Title: sinR HTH-type transcriptional regulator SinR, Bacillus subtilis

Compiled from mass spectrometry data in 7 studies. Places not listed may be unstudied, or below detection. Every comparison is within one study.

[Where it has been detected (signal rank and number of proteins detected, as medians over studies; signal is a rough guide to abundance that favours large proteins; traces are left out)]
spores and germinating cells [rank 440 of 1500 (1 study)]
cultured cells [rank 780 of 1700 (4 studies, 480 to 880)]
spores [rank 720 of 1300 (1 study)]
pellicle biofilm [rank 1100 of 2500 (1 study)]

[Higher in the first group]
3% ethanol (60 min) vs untreated [Bacillus subtilis PY79 wild-type cells]: 2.6× (n=3)
3% ethanol (60 min) vs untreated, in stressosome deletion strain [Bacillus subtilis PY79 cells with clean deletion of rsbRA-rsbS and all other stressosome components]: 3.5× (n=3)
3% ethanol (60 min) vs untreated, in rsbRA/rsbS stop-codon strain [Bacillus subtilis PY79 cells with stop codons in rsbRA and rsbS and deletion of other stressosome components]: 3.1× (n=3)
30 min at 54 °C vs before heat shock, wild type [Bacillus subtilis cultures grown in LB medium at 37 °C]: 1.9× (n=3)
60 min at 54 °C vs before heat shock, wild type [Bacillus subtilis cultures grown in LB medium at 37 °C]: 3× (n=3)
60 min at 54 °C vs before heat shock, ymcA deletion [Bacillus subtilis cultures grown in LB medium at 37 °C]: 3.5× (n=3)
transition phase vs late exponential phase, ymcA deletion [Bacillus subtilis 168 cells grown in LB]: 1.9× (n=4)
20 h vs 8 h of biofilm growth [pellicle biofilm of Bacillus subtilis NCIB 3610]: 1.5× (n=3)
32 h vs 8 h of biofilm growth [pellicle biofilm of Bacillus subtilis NCIB 3610]: 1.8× (n=3)